**A0A5F4C461 S5 DRBM domain-containing protein, Canis lupus**

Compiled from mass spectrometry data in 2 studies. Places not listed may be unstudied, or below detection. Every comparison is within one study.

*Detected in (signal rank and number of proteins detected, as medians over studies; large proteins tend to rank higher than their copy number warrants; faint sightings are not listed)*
- MDCK cells (Canis lupus familiaris with Influenza A virus)	no. 77 of 1300 (1 study)
- SI-6 cells (Canis lupus familiaris with Influenza A virus)	no. 83 of 1300 (1 study)

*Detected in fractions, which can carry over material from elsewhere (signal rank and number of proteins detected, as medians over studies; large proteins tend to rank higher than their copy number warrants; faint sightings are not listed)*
- duodenum, mucus	no. 300 of 3300 (1 study)
- jejunum, mucus	no. 320 of 3500 (1 study)
- ileum, mucus	no. 320 of 3100 (1 study)
- cecum, mucus	no. 330 of 2700 (1 study)
- distal colon, mucus	no. 460 of 3600 (1 study)
- proximal colon, mucus	no. 450 of 3200 (1 study)